**Amuc_0669 (2-alkenal reductase) in Akkermansia muciniphila**

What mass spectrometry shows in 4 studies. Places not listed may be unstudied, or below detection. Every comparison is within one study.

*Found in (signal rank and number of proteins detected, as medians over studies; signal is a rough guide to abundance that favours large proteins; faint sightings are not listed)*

- cultured cells — #370 of 1100 (2 studies, 320 to 430)
- feces (Mus musculus with Bacteroides caecimuris with Akkermansia muciniphila) — #1400 of 3900 (1 study)

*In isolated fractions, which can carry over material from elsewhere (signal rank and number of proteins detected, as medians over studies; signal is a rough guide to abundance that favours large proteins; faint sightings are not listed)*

- cultured cells, extracellular vesicles — #330 of 1200 (1 study)

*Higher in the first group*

- added Akkermansia muciniphila vs Bacteroides caecimuris alone, in control mice — feces of gnotobiotic mice colonized with Bacteroides caecimuris — quantified only in wild type, +Akkermansia (n=6)
- added Akkermansia muciniphila vs Bacteroides caecimuris alone, in Hsp60-deleted mice — feces of gnotobiotic mice colonized with Bacteroides caecimuris — quantified only in Hsp60 deletion, +Akkermansia (n=6)

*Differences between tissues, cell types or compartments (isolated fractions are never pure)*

- extracellular vesicles vs EV-free supernatant — secreted fractions of Akkermansia muciniphila culture medium — 4.5x higher (n=3)